DDHD domain containing 1 (DDHD1), Sus scrofa

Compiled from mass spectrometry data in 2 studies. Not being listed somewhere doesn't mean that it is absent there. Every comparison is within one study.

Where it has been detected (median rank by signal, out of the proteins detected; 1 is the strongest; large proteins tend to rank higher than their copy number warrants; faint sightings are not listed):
- caudate nucleus: no. 2900 of 5100 (1 study)
- cerebral cortex: no. 3200 of 4600 (1 study)
- pancreatic ductal organoids: no. 5200 of 8300 (1 study)